## Mus musculus Cln6 (Ceroid-lipofuscinosis, neuronal 6)

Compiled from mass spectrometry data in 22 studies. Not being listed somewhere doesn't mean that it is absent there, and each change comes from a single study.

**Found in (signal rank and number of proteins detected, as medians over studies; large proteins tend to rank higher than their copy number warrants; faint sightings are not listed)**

- pancreatic islets	rank 1800 of 7200 (2 studies, 1700 to 2000)
- MIN6 cells	rank 2700 of 8300 (1 study)
- cancer-associated fibroblasts	rank 2700 of 5500 (1 study)
- IMG microglial cells	rank 3300 of 8100 (1 study)
- retina	rank 2700 of 5300 (2 studies, 2000 to 3400)
- intestinal crypts	rank 2400 of 4100 (1 study)
- cultured microglia	rank 3200 of 7000 (1 study)
- cortex	rank 3300 of 6700 (1 study)
- CD8+ T cells	rank 3500 of 6800 (2 studies, 3300 to 3800)
- lung	rank 4700 of 8200 (2 studies, 4400 to 4900)
- BV-2 cells	rank 4400 of 7100 (2 studies, 4200 to 4500)
- blood myeloid cells	rank 4100 of 6000 (1 study)
- bone marrow-derived macrophages	rank 4500 of 7200 (2 studies, 3900 to 5100)
- hepatoma cells	rank 5000 of 8600 (1 study)
- stomach	rank 4800 of 7700 (1 study)
- blood progenitor cells	rank 5600 of 8300 (1 study)

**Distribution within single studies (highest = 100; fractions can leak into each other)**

- cultured microglia 100, BV-2 cells 47, microglia 9

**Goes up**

- medium conditioned for 24 h by gonadal white adipose tissue adipocytes from high-fat-diet-fed mice | medium from Atg7 knockout adipocytes vs medium from wild type adipocytes, both on high-fat diet | 1.6x (n=4)
- islets of Langerhans from young adult mice | beta-cell Atg7 knockout vs littermate control | 1.5x (n=3)

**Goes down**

- CD8+ T cells from wild-type mice | CD3/CD28 stimulation for 48 h vs not stimulated, Foxk1 knockout | 3x (n=4)